**Golden hamster BHK-21 cells exposed to 4 °C compared with cells kept at 37 °C (rows 1–329 of 1976)**

BHK-21 cells, a fibroblast-like line from baby Syrian hamster kidney, were either kept at 37 °C or moved to 4 °C for a prolonged period. Deep cold slows enzymatic activity and membrane transport, and it depolymerizes microtubules. Many mammalian cells eventually die under these conditions. The study uses this model to find genes that protect cells against cold-induced death.

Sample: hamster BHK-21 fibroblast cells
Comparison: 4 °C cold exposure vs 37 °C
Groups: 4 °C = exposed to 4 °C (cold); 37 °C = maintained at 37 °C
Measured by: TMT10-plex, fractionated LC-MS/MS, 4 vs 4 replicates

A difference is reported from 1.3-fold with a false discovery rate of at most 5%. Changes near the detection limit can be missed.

Of 6954 proteins compared, 775 were higher and 1201 lower in “4 °C” than in “37 °C”.

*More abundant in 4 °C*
gene	protein_name	factor	consistent_replicates
Tacc3	Transforming acidic coiled-coil-containing protein 3 isoform X2	7.6-fold	4/4
Pias1	E3 SUMO-protein ligase PIAS1 isoform X2	6.1-fold	4/4
Crcp	DNA-directed RNA polymerase III subunit RPC9	5.5-fold	4/4
Slc12a4	Solute carrier family 12 member 4 isoform X1	5.2-fold	3/3
Cdc25c	M-phase inducer phosphatase	4.5-fold	4/4
Pclaf	PCNA-associated factor	3.9-fold	4/4
Dtl	Denticleless protein homolog	3.6-fold	4/4
Donson	Protein downstream neighbor of Son	3.3-fold	4/4
LOC106022413	Protein FAM111A-like	3-fold	4/4
Tubal3	Tubulin alpha chain	2.9-fold	4/4
Gmnn	Geminin	2.8-fold	4/4
Atxn2l	Ataxin-2-like protein isoform X4	2.8-fold	4/4
Slbp	Histone RNA hairpin-binding protein isoform X1	2.8-fold	4/4
Pygo2	Pygopus homolog 2	2.7-fold	4/4
Kif18b	Kinesin-like protein	2.7-fold	4/4
Pimreg	Protein PIMREG	2.7-fold	4/4
Stard4	StAR-related lipid transfer protein 4	2.7-fold	4/4
Tk1	Thymidine kinase	2.6-fold	4/4
Clspn	Claspin isoform X2	2.6-fold	4/4
Nid1	Nidogen-1	2.5-fold	4/4
Kif2c	Kinesin-like protein	2.5-fold	4/4
CUNH12orf45	Uncharacterized protein C12orf45 homolog isoform X1	2.5-fold	4/4
Gch1	GTP cyclohydrolase 1	2.5-fold	4/4
Rrm2	Ribonucleoside-diphosphate reductase subunit M2	2.5-fold	4/4
Hmmr	Hyaluronan mediated motility receptor isoform X2	2.5-fold	4/4
Cks2	Cyclin-dependent kinases regulatory subunit	2.4-fold	4/4
Smtn	Smoothelin	2.4-fold	4/4
Cdca5	Sororin	2.4-fold	4/4
Il18	Interleukin-18	2.4-fold	4/4
Hmgcs1	Hydroxymethylglutaryl-CoA synthase	2.3-fold	4/4
Chek1	Serine/threonine-protein kinase Chk1	2.3-fold	4/4
Rps6ka6	Ribosomal protein S6 kinase	2.3-fold	4/4
Spag5	Sperm-associated antigen 5 isoform X4	2.3-fold	4/4
LOC101828698	SEC14-like protein 1	2.3-fold	4/4
Lysmd2	LysM and putative peptidoglycan-binding domain-containing protein 2	2.3-fold	4/4
Mrnip	MRN complex-interacting protein	2.3-fold	4/4
Slain2	SLAIN motif-containing protein 2	2.2-fold	4/4
Orc6	Origin recognition complex subunit 6	2.2-fold	4/4
LOC101830505	ADP-ribosylation factor	2.2-fold	4/4
Asb6	Ankyrin repeat and SOCS box protein 6	2.2-fold	4/4
Ccnd1	G1/S-specific cyclin-D1	2.2-fold	4/4
Fbxo5	F-box only protein 5	2.2-fold	4/4
Anln	Anillin isoform X2	2.1-fold	4/4
Usp1	Ubiquitin carboxyl-terminal hydrolase	2.1-fold	4/4
Net1	Neuroepithelial cell-transforming gene 1 protein isoform X2	2.1-fold	4/4
Prr11	Proline-rich protein 11	2.1-fold	4/4
Baiap2	Brain-specific angiogenesis inhibitor 1-associated protein 2	2.1-fold	4/4
CUNH19orf33	Immortalization up-regulated protein isoform X2	2.1-fold	4/4
Rgcc	Regulator of cell cycle RGCC	2.1-fold	4/4
Kifc1	Kinesin-like protein	2.1-fold	4/4
Mbnl3	Muscleblind-like protein 3 isoform X4	2.1-fold	4/4
Cdc45	Cell division control protein 45 homolog	2.1-fold	4/4
Ccnb2	G2/mitotic-specific cyclin-B2	2.1-fold	4/4
Ankrd10	Ankyrin repeat domain-containing protein 10 isoform X1	2-fold	4/4
Sgo2	Shugoshin 2	2-fold	4/4
Csnk1d	Casein kinase I isoform delta	2-fold	4/4
Etnk1	ethanolamine kinase	2-fold	4/4
Naa30	N-alpha-acetyltransferase 30	2-fold	4/4
Riok2	non-specific serine/threonine protein kinase	2-fold	4/4
Tpx2	Targeting protein for Xklp2 isoform X3	2-fold	4/4
Nek6	NEK6-subfamily protein kinase	2-fold	4/4
Ccna2	Cyclin-A2	2-fold	4/4
Cdc20	Cell division cycle protein 20 homolog	2-fold	4/4
Kif11	Kinesin-like protein KIF11	2-fold	4/4
Pea15	Astrocytic phosphoprotein PEA-15	1.9-fold	4/4
LOC101841659	Protein FAM111A-like	1.9-fold	4/4
Plk1	Serine/threonine-protein kinase PLK	1.9-fold	4/4
Dlgap5	Disks large-associated protein 5 isoform X1	1.9-fold	4/4
Knstrn	Small kinetochore-associated protein	1.9-fold	4/4
Churc1	Protein Churchill	1.9-fold	4/4
Nhsl1	NHS-like protein 1	1.9-fold	4/4
Shank2	SH3 and multiple ankyrin repeat domains protein 2 isoform X7	1.9-fold	4/4
LOC101827915	Protein FAM83D	1.9-fold	4/4
LOC101831582	Ubiquitin-conjugating enzyme E2 R1	1.9-fold	4/4
Ube2s	E2 ubiquitin-conjugating enzyme	1.8-fold	4/4
Amotl2	Angiomotin-like protein 2 isoform X2	1.8-fold	4/4
CUNH8orf37	Cilia- and flagella-associated protein 418	1.8-fold	4/4
Ccne1	G1/S-specific cyclin-E1	1.8-fold	4/4
Nusap1	Nucleolar and spindle-associated protein 1 isoform X2	1.8-fold	4/4
Gas2l3	GAS2-like protein 3	1.8-fold	4/4
Hmgcr	3-hydroxy-3-methylglutaryl coenzyme A reductase	1.8-fold	4/4
Cdk6	Cyclin-dependent kinase 6	1.8-fold	4/4
Idi1	Isopentenyl-diphosphate Delta-isomerase 1	1.8-fold	4/4
Tmco6	Transmembrane and coiled-coil domain-containing protein 6 isoform X1	1.8-fold	4/4
Ldlrap1	Low density lipoprotein receptor adapter protein 1	1.8-fold	4/4
Kpna2	Importin subunit alpha	1.8-fold	4/4
Ssna1	Sjoegren syndrome nuclear autoantigen 1	1.8-fold	4/4
Pdlim1	PDZ and LIM domain protein 1	1.8-fold	4/4
Tnfrsf12a	Tumor necrosis factor receptor superfamily member 12A	1.8-fold	4/4
Cdc42ep4	Cdc42 effector protein 4	1.8-fold	4/4
Spag7	Sperm-associated antigen 7	1.8-fold	4/4
Jpt1	Hematological and neurological expressed 1 protein	1.8-fold	4/4
Bcar1	Breast cancer anti-estrogen resistance protein 1 isoform X4	1.8-fold	4/4
Rnf219	RING finger protein 219	1.8-fold	4/4
Cdc34	Ubiquitin-conjugating enzyme E2 R1	1.8-fold	4/4
LOC101839265	Protein LDOC1	1.8-fold	4/4
Ccdc97	Coiled-coil domain-containing protein 97	1.8-fold	4/4
Mt2a	Metallothionein	1.7-fold	4/4
Sapcd2	Suppressor APC domain-containing protein 2	1.7-fold	4/4
Bcl10	B-cell lymphoma/leukemia 10	1.7-fold	4/4
Aurka	Aurora kinase	1.7-fold	4/4
Mid1ip1	Mid1-interacting protein 1	1.7-fold	4/4
Zranb2	Zinc finger Ran-binding domain-containing protein 2	1.7-fold	4/4
Txndc9	Thioredoxin domain-containing protein 9	1.7-fold	4/4
Kti12	Protein KTI12 homolog	1.7-fold	4/4
LOC101822838	Fas apoptotic inhibitory molecule 1 isoform X3	1.7-fold	4/4
LOC101834441	PRELI domain-containing protein 1 mitochondrial	1.7-fold	4/4
Uhrf1	E3 ubiquitin-protein ligase UHRF	1.7-fold	4/4
Shroom3	Protein Shroom3	1.7-fold	4/4
Cdv3	Protein CDV3 homolog isoform X2	1.7-fold	4/4
Wdhd1	WD repeat and HMG-box DNA-binding protein 1	1.7-fold	4/4
Cdca2	Cell division cycle-associated protein 2 isoform X2	1.7-fold	4/4
Wwtr1	WW domain-containing transcription regulator protein 1 isoform X1	1.7-fold	4/4
Plaur	Urokinase plasminogen activator surface receptor	1.7-fold	4/4
Prim1	DNA primase	1.7-fold	4/4
Shcbp1	SHC SH2 domain-binding protein 1	1.7-fold	4/4
Bub1b	Mitotic checkpoint serine/threonine-protein kinase BUB1 beta	1.7-fold	4/4
Pmm1	Phosphomannomutase	1.7-fold	4/4
Alkbh4	Alpha-ketoglutarate-dependent dioxygenase alkB homolog 4 isoform X2	1.7-fold	4/4
Ahr	Aryl hydrocarbon receptor	1.7-fold	4/4
Wdsub1	WD repeat SAM and U-box domain-containing protein 1	1.7-fold	4/4
Rab11fip3	Rab11 family-interacting protein 3	1.7-fold	4/4
Wdr62	WD repeat-containing protein 62 isoform X3	1.7-fold	4/4
Ankrd49	Ankyrin repeat domain-containing protein 49	1.7-fold	4/4
Rrn3	RNA polymerase I-specific transcription initiation factor RRN3	1.7-fold	4/4
Esco2	N-acetyltransferase ESCO2	1.7-fold	4/4
Cript	Cysteine-rich PDZ-binding protein	1.7-fold	4/4
Mettl2a	tRNA N(3)-methylcytidine methyltransferase	1.7-fold	4/4
Ak6	Adenylate kinase isoenzyme 6	1.7-fold	4/4
Rin2	Ras and Rab interactor 2	1.7-fold	4/4
CUNH21orf59	UPF0769 protein C21orf59 homolog	1.7-fold	4/4
Cdk1	Cyclin-dependent kinase 1 isoform X1	1.7-fold	4/4
LOC101836685	PRKC apoptosis WT1 regulator protein-like	1.7-fold	4/4
Eif4enif1	Eukaryotic translation initiation factor 4E transporter	1.7-fold	4/4
Cdkn1a	Cyclin-dependent kinase inhibitor 1	1.7-fold	4/4
Uck2	Uridine-cytidine kinase	1.7-fold	4/4
Olr1	Oxidized low-density lipoprotein receptor 1	1.7-fold	4/4
Tfdp1	Transcription factor	1.7-fold	4/4
Pkn3	protein kinase C	1.7-fold	4/4
Ube2q2	Ubiquitin-conjugating enzyme E2 Q2 isoform X5	1.7-fold	4/4
Smyd2	N-lysine methyltransferase SMYD2	1.7-fold	4/4
Arl5b	ADP-ribosylation factor-like protein 5B isoform X2	1.7-fold	4/4
Dohh	Deoxyhypusine hydroxylase	1.7-fold	4/4
Micall1	MICAL-like protein 1	1.6-fold	4/4
Cast	Calpastatin	1.6-fold	4/4
Ubl7	Ubiquitin-like protein 7	1.6-fold	4/4
Cenpe	Centromere-associated protein E	1.6-fold	4/4
Hells	Lymphoid-specific helicase	1.6-fold	4/4
Ncoa6	Nuclear receptor coactivator 6 isoform X4	1.6-fold	4/4
Znf428	Zinc finger protein 428	1.6-fold	4/4
Cfap36	Cilia- and flagella-associated protein 36	1.6-fold	4/4
Arhgap9	Rho GTPase-activating protein 9	1.6-fold	4/4
Atg3	Ubiquitin-like-conjugating enzyme ATG3	1.6-fold	4/4
Tyms	Thymidylate synthase	1.6-fold	4/4
Aurkb	Aurora kinase	1.6-fold	4/4
Ensa	Alpha-endosulfine	1.6-fold	4/4
Wdr53	WD repeat-containing protein 53	1.6-fold	4/4
Pdcd2	Programmed cell death protein 2	1.6-fold	4/4
Akt1s1	Proline-rich AKT1 substrate 1 isoform X1	1.6-fold	4/4
Wwc2	Protein WWC2	1.6-fold	4/4
Ammecr1	AMME syndrome candidate gene 1 protein	1.6-fold	4/4
Top2a	DNA topoisomerase 2	1.6-fold	4/4
Lpin2	phosphatidate phosphatase	1.6-fold	4/4
Pbdc1	Protein PBDC1 isoform X2	1.6-fold	4/4

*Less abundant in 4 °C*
gene	protein_name	factor	consistent_replicates
Igfbp5	Insulin-like growth factor-binding protein 5	4.7-fold	4/4
Inhbe	Inhibin beta E chain	4.6-fold	4/4
LOC110339975	Mitochondrial Rho GTPase 1-like	4-fold	3/3
Tgfb3	Transforming growth factor beta	3.4-fold	4/4
Plin2	Perilipin	3.1-fold	4/4
Slc40a1	Solute carrier family 40 member	3-fold	4/4
Psen2	Presenilin	3-fold	3/3
Rhoq	Rho-related GTP-binding protein RhoQ	2.9-fold	4/4
Man1c1	alpha-1 2-Mannosidase	2.9-fold	4/4
Rbx1	E3 ubiquitin-protein ligase RBX1	2.8-fold	4/4
Olfml2b	Olfactomedin-like protein 2B isoform X2	2.7-fold	4/4
Frzb	Secreted frizzled-related protein 3	2.7-fold	4/4
Srl	Sarcalumenin isoform X1	2.6-fold	4/4
Txnip	Thioredoxin-interacting protein	2.6-fold	4/4
Ssc5d	Soluble scavenger receptor cysteine-rich domain-containing protein SSC5D isoform X2	2.5-fold	4/4
LOC101829167	Cystatin-C-like	2.5-fold	4/4
Serpinf1	pigment epithelium-derived factor	2.4-fold	4/4
Lgmn	Legumain	2.4-fold	4/4
Fgfr4	Fibroblast growth factor receptor	2.4-fold	4/4
Mamdc2	MAM domain-containing protein 2	2.4-fold	4/4
Fstl1	Follistatin-related protein 1	2.3-fold	4/4
Angptl2	Angiopoietin-related protein 2	2.3-fold	4/4
Tnc	Tenascin isoform X3	2.3-fold	4/4
Glb1l	Beta-galactosidase-1-like protein	2.3-fold	4/4
Ctsa	Carboxypeptidase	2.2-fold	4/4
Spp1	Osteopontin	2.2-fold	4/4
Ech1	Delta(3 5)-Delta(2 4)-dienoyl-CoA isomerase mitochondrial	2.2-fold	4/4
Macrod1	O-acetyl-ADP-ribose deacetylase MACROD1 isoform X2	2.2-fold	4/4
Ank1	Ankyrin-1 isoform X18	2.2-fold	4/4
Sugct	Succinate--hydroxymethylglutarate CoA-transferase isoform X1	2.2-fold	4/4
Clstn1	Calsyntenin-1	2.1-fold	4/4
Ctsc	Dipeptidyl peptidase 1	2.1-fold	4/4
LOC101825642	Myosin-3	2.1-fold	4/4
Gna12	Guanine nucleotide-binding protein subunit alpha-12	2.1-fold	4/4
Efemp1	EGF-containing fibulin-like extracellular matrix protein 1	2.1-fold	4/4
LOC101830438	Cytochrome P450 2J3-like isoform X1	2.1-fold	4/4
Matn2	Matrilin-2 isoform X3	2.1-fold	4/4
Idua	Alpha-L-iduronidase isoform X3	2.1-fold	4/4
LOC101832360	Histone H1x	2.1-fold	4/4
Tmbim6	Bax inhibitor 1	2.1-fold	4/4
Lrrc17	Leucine-rich repeat-containing protein 17	2.1-fold	4/4
Tomm40l	Mitochondrial import receptor subunit TOM40B	2.1-fold	4/4
CNX	Calnexin	2-fold	4/4
LOC101827473	Histone H1.0	2-fold	4/4
Tnnc1	Troponin C slow skeletal and cardiac muscles	2-fold	4/4
Pou2f2	POU domain protein	2-fold	4/4
Pdgfc	Platelet-derived growth factor C	2-fold	4/4
Nfia	Nuclear factor 1	2-fold	4/4
LOC101840088	Histone H3	2-fold	4/4
Jun	Transcription factor Jun	2-fold	4/4
Ppl	Periplakin	1.9-fold	4/4
Plxna2	Plexin-A2	1.9-fold	4/4
Mest	Mesoderm-specific transcript homolog protein isoform X2	1.9-fold	4/4
Igfbp4	Insulin-like growth factor-binding protein 4	1.9-fold	4/4
Gdpd1	Glycerophosphodiester phosphodiesterase domain-containing protein 1 isoform X1	1.9-fold	4/4
Tcn2	Transcobalamin-2	1.9-fold	4/4
Rdh12	Retinol dehydrogenase 12	1.9-fold	4/4
LOC106022054	Calcium-binding mitochondrial carrier protein SCaMC-3	1.9-fold	4/4
Popdc3	Popeye domain-containing protein 3	1.9-fold	4/4
Timp2	Metalloproteinase inhibitor 2	1.9-fold	4/4
Dkk3	Dickkopf-related protein 3	1.9-fold	4/4
Nfe2l1	Endoplasmic reticulum membrane sensor NFE2L1	1.9-fold	4/4
Slc37a2	Glucose-6-phosphate exchanger SLC37A2	1.9-fold	4/4
Dpp7	Dipeptidyl peptidase 2	1.9-fold	4/4
Arsa	Arylsulfatase A	1.9-fold	4/4
Pdk1	Protein-serine/threonine kinase	1.9-fold	4/4
Kdelr2	ER lumen protein-retaining receptor	1.9-fold	4/4
Decr1	2 4-dienoyl-CoA reductase [(3E)-enoyl-CoA-producing]	1.9-fold	4/4
LOC101833312	Di-N-acetylchitobiase	1.8-fold	4/4
Psap	Prosaposin	1.8-fold	4/4
Hgsnat	Heparan-alpha-glucosaminide N-acetyltransferase isoform X2	1.8-fold	4/4
LOC110341505	Complement factor H-like	1.8-fold	4/4
Pxmp4	Peroxisomal membrane protein 4	1.8-fold	4/4
Rhob	Rho-related GTP-binding protein RhoB	1.8-fold	4/4
Fam185a	Protein FAM185A isoform X2	1.8-fold	4/4
LOC101825928	Histone H4	1.8-fold	4/4
Hnrnpa2b1	Heterogeneous nuclear ribonucleoproteins A2/B1	1.8-fold	4/4
Fuca1	Alpha-L-fucosidase	1.8-fold	4/4
LOC106023059	Low-density lipoprotein receptor-related protein 4-like	1.8-fold	4/4
Emilin2	EMILIN-2 isoform X3	1.8-fold	4/4
Scp2	acetyl-CoA C-acyltransferase	1.8-fold	4/4
Fxyd1	FXYD domain-containing ion transport regulator	1.8-fold	4/4
Dhrs1	Dehydrogenase/reductase SDR family member 1	1.8-fold	4/4
Acot13	Acyl-coenzyme A thioesterase 13	1.8-fold	4/4
Tpp1	Tripeptidyl-peptidase 1	1.8-fold	4/4
Smpdl3a	Acid sphingomyelinase-like phosphodiesterase 3a isoform X2	1.8-fold	4/4
Decr2	Peroxisomal 2 4-dienoyl-CoA reductase [(3E)-enoyl-CoA-producing]	1.8-fold	4/4
Col15a1	Collagen alpha-1(XV) chain	1.8-fold	4/4
Slc16a3	Monocarboxylate transporter 4	1.8-fold	4/4
LOC101826763	Histone H1.2	1.8-fold	4/4
Cfh	Complement factor H	1.8-fold	4/4
Etfdh	Electron transfer flavoprotein-ubiquinone oxidoreductase	1.8-fold	4/4
Acox1	Acyl-coenzyme A oxidase	1.8-fold	4/4
Hexa	Beta-hexosaminidase	1.8-fold	4/4
Mboat7	Lysophospholipid acyltransferase 7	1.8-fold	4/4
Slc35b1	Solute carrier family 35 member B1	1.8-fold	4/4
Phyh	phytanoyl-CoA dioxygenase	1.8-fold	4/4
LOC101830217	Histone H2B	1.8-fold	4/4
Gusb	Beta-glucuronidase	1.7-fold	4/4
LOC101825376	uncharacterized protein LOC101825376	1.7-fold	4/4
Acsf2	Medium-chain acyl-CoA ligase ACSF2 mitochondrial	1.7-fold	4/4
Ephx1	Epoxide hydrolase	1.7-fold	4/4
Myl3	Myosin light chain 3	1.7-fold	4/4
Cnp	2' 3'-cyclic-nucleotide 3'-phosphodiesterase	1.7-fold	4/4
LOC101822458	Alpha-actinin-2	1.7-fold	4/4
Sgpl1	sphinganine-1-phosphate aldolase	1.7-fold	4/4
Ldah	Lipid droplet-associated hydrolase	1.7-fold	4/4
Tmc6	Transmembrane channel-like protein	1.7-fold	4/4
Herpud1	Homocysteine-responsive endoplasmic reticulum-resident ubiquitin-like domain member 1 protein isoform X2	1.7-fold	4/4
C2cd3	C2 domain-containing protein 3	1.7-fold	4/4
Scarb2	Lysosome membrane protein 2 precursor	1.7-fold	4/4
Cln5	Bis(monoacylglycero)phosphate synthase CLN5	1.7-fold	4/4
Npc1	Niemann-Pick C1 protein	1.7-fold	4/4
Stbd1	Starch-binding domain-containing protein 1	1.7-fold	4/4
Itga7	Integrin alpha-7 isoform X2	1.7-fold	4/4
Sec22b	Vesicle-trafficking protein SEC22b	1.7-fold	4/4
Ttyh3	Protein tweety homolog	1.7-fold	4/4
Myadm	Myeloid-associated differentiation marker	1.7-fold	4/4
Padi4	Protein-arginine deiminase	1.7-fold	4/4
LOC101840628	vitamin-K-epoxide reductase (warfarin-sensitive)	1.7-fold	4/4
Patz1	POZ- AT hook- and zinc finger-containing protein 1 isoform X3	1.7-fold	4/4
Cd68	Macrosialin	1.7-fold	4/4
Mpdu1	Mannose-P-dolichol utilization defect 1 protein	1.7-fold	4/4
Mmp2	72 kDa type IV collagenase	1.7-fold	4/4
LOC101825978	Histone H1t	1.7-fold	4/4
Aldh5a1	Succinate-semialdehyde dehydrogenase mitochondrial	1.7-fold	4/4
Crispld2	Cysteine-rich secretory protein LCCL domain-containing 2	1.7-fold	4/4
Acot8	palmitoyl-CoA hydrolase	1.7-fold	4/4
Galnt3	Polypeptide N-acetylgalactosaminyltransferase	1.7-fold	4/4
LOC101841645	LYR motif-containing protein 2	1.7-fold	4/4
Acadvl	Very long-chain specific acyl-CoA dehydrogenase mitochondrial	1.7-fold	4/4
Sparc	SPARC	1.7-fold	4/4
Pcyox1	Prenylcysteine oxidase 1	1.7-fold	4/4
Mmaa	Methylmalonic aciduria type A protein mitochondrial	1.7-fold	4/4
Slc27a6	long-chain-fatty-acid--CoA ligase	1.7-fold	4/4
Tspan7	Tetraspanin	1.7-fold	4/4
Hspa5	78 kDa glucose-regulated protein	1.7-fold	4/4
Mrpl18	39S ribosomal protein L18 mitochondrial	1.7-fold	4/4
Ctsb	Cathepsin B	1.7-fold	4/4
Mxra8	Matrix remodeling-associated protein 8	1.7-fold	4/4
Hexb	Beta-hexosaminidase	1.7-fold	4/4
Erp29	Endoplasmic reticulum resident protein 29	1.7-fold	4/4
Ak4	Adenylate kinase 4 mitochondrial	1.7-fold	4/4
Acsl3	long-chain-fatty-acid--CoA ligase	1.7-fold	4/4
LOC101833251	Sodium-dependent glucose transporter 1C-like	1.7-fold	4/4
Slc35f6	Solute carrier family 35 member F6	1.7-fold	4/4
Aldh6a1	methylmalonate-semialdehyde dehydrogenase (CoA acylating)	1.7-fold	4/4
Alb	Albumin	1.7-fold	4/4
Plg	Plasminogen	1.7-fold	4/4
Abca1	ATP-binding cassette sub-family A member 1 isoform X2	1.7-fold	4/4
Cuedc1	CUE domain-containing protein 1	1.7-fold	4/4
Kctd1	BTB/POZ domain-containing protein KCTD1 isoform X1	1.7-fold	4/4
B2m	Beta-2-microglobulin	1.7-fold	4/4
Glul	Glutamine synthetase	1.7-fold	4/4
Asah1	Acid ceramidase	1.7-fold	4/4
Etfa	Electron transfer flavoprotein subunit alpha	1.7-fold	4/4
Igf1r	Tyrosine-protein kinase receptor	1.7-fold	4/4
LOC101833108	Dehydrogenase/reductase SDR family member 4	1.7-fold	4/4
Praf2	PRA1 family protein	1.7-fold	4/4
Sdhb	Succinate dehydrogenase [ubiquinone] iron-sulfur subunit mitochondrial	1.7-fold	4/4
Nt5dc2	5'-nucleotidase domain-containing protein 2	1.7-fold	4/4
Snrpn	Small nuclear ribonucleoprotein-associated protein	1.7-fold	4/4
Oxsm	3-oxoacyl-[acyl-carrier-protein] synthase mitochondrial	1.7-fold	4/4
Tnni1	Troponin I slow skeletal muscle isoform X3	1.7-fold	4/4
Stard3nl	MLN64 N-terminal domain homolog	1.7-fold	4/4

Many proteins that rise in the cold are cell-cycle regulators normally destroyed at mitotic exit or in G1, including Cdc25c, geminin, thymidine kinase, Rrm2, Cks2, sororin (Cdca5), Kif2c, Tacc3 and denticleless. This pattern is consistent with cells accumulating in S/G2/M when microtubules and division stall in the cold. On the falling side are secreted matrix and growth-factor signalling proteins (Igfbp5, Tgfb3, tenascin, osteopontin, Fstl1, PEDF) and lysosomal hydrolases such as legumain, cathepsin A and Ppt1.